**Casein kinase II subunit beta (PF3D7_1103700), Plasmodium falciparum [Q8IIW5]**

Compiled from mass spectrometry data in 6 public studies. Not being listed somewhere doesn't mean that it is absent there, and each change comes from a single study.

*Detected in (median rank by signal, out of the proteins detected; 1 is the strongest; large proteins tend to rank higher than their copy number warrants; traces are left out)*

• cultured cells	no. 270 of 3800 (2 studies, 160 to 380)
• cultured cells (Plasmodium falciparum with Homo sapiens)	no. 450 of 2500 (1 study)
• asexual blood stage (Plasmodium falciparum with Homo sapiens)	no. 950 of 5900 (1 study)
• stage V gametocytes	no. 970 of 2300 (1 study)
• gametocytes	no. 2000 of 4300 (1 study)

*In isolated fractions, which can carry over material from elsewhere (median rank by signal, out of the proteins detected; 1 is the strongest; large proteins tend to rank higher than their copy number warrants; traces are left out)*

• gametocytes, 35-45% sucrose fraction	no. 350 of 1700 (1 study)
• gametocytes, 25-35% sucrose fraction	no. 400 of 1600 (1 study)
• gametocytes, 45-60% sucrose fraction	no. 440 of 1700 (1 study)

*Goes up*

• GD1 knockout vs wild type, day 5 — Plasmodium falciparum gametocytes in cultured human red blood cells — 1.5× (n=5)